## PE P-33:1

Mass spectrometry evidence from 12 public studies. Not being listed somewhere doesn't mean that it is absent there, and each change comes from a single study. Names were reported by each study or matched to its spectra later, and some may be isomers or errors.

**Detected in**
  blood plasma (Homo sapiens)	3 studies
  sciatic nerve (Mus musculus)	3 studies
  kidney (Mus musculus)	2 studies
  white adipose tissue (Homo sapiens)	1 study
  pancreatic cyst fluid (Homo sapiens)	1 study
  22Rv1 cells (Homo sapiens)	1 study
  blood plasma (Mus musculus)	1 study
  retina (Mus musculus)	1 study
  dorsal root ganglion (Mus musculus)	1 study
  blood plasma (Rattus norvegicus)	1 study
  supraspinatus muscle (Rattus norvegicus)	1 study
  colon (Rattus norvegicus)	1 study
  intestinal neoplasm (Rattus norvegicus)	1 study

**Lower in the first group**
  db/db diabetic vs db/m control, in retina of mice: 1.8-fold (n=10)